## Translocon-associated protein subunit beta (Ssr2) in Rattus norvegicus [B5DEQ0]

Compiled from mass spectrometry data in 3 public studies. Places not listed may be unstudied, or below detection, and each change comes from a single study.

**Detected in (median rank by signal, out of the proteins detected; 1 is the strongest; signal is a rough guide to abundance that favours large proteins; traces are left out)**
  primary hepatocytes — rank 820 of 2200 (1 study)
  cardiomyocytes — rank 3800 of 5500 (1 study)

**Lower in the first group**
  membrane-enriched fraction of rat L6 myoblast cell line differentiated into myotubes; 3 days of differentiation vs undifferentiated myoblasts: 1.4× (n=3)
  membrane-enriched fraction of rat L6 myoblast cell line differentiated into myotubes; 7-day myotubes vs undifferentiated myoblasts: 1.5× (n=3)
  primary rat hepatocytes in culture; 2 µM tebufenpyrad (24 h) vs DMSO solvent control: 18× (n=3)